**Chromatin assembly factor 1 p55 subunit (Caf1-55), Drosophila melanogaster**

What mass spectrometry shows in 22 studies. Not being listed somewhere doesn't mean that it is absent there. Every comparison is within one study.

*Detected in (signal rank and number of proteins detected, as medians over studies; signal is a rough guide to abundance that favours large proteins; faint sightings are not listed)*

embryo | no. 120 of 1600 (1 study)
preblastoderm embryo extract | no. 220 of 2500 (1 study)
S2R+ cells | no. 480 of 4200 (1 study)
S2 cells (Drosophila melanogaster with Cricket paralysis virus) | no. 410 of 1400 (1 study)
S2 cells | no. 420 of 1400 (1 study)
head | no. 900 of 5300 (3 studies, 880 to 2300)
prepupa | no. 1100 of 6900 (1 study)
larva | no. 1200 of 5100 (2 studies, 1000 to 1400)
testis | no. 1300 of 5700 (1 study)
whole body | no. 1700 of 4900 (2 studies, 920 to 2500)
midgut | no. 1200 of 2400 (1 study)
flight muscle | no. 1200 of 2200 (1 study)

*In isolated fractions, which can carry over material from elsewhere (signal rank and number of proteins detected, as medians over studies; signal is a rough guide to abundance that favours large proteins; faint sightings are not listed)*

ovarian somatic cells, chromatin | no. 42 of 690 (1 study)
embryo, nucleus | no. 130 of 3600 (1 study)
L2-4 cells, chromatin | no. 180 of 3400 (1 study)
Kc167 cells, nucleus | no. 220 of 3600 (1 study)
L2-4 cells, soluble nuclear extract | no. 290 of 3800 (1 study)
L2-4 cells, cytoplasm | no. 280 of 3300 (1 study)
embryo, nuclear matrix | no. 180 of 1300 (1 study)
L2-4 cells, membranes | no. 370 of 3900 (1 study)
L2-4 cells, final pellet | no. 480 of 3300 (1 study)
S2 cells, lipid droplets | no. 1100 of 4100 (1 study)

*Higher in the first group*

P. entomophila infection (16 h) vs uninfected [dissected guts of adult female Drosophila melanogaster]: 2× (n=5)

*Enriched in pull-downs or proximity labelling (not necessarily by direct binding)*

double-stranded ISD vs single-stranded ISD DNA [nucleic acid affinity pull-downs from lysates of Drosophila melanogaster S2 cells]: 3.1× (n=3)
hangover-FLAG anti-FLAG IP vs untagged control anti-FLAG IP [nuclear extracts of Drosophila S2 cells]: 8.4× (n=3)
hangover-GFP anti-GFP IP vs untagged control anti-GFP IP [nuclear extracts of Drosophila S2 cells]: 17× (n=3)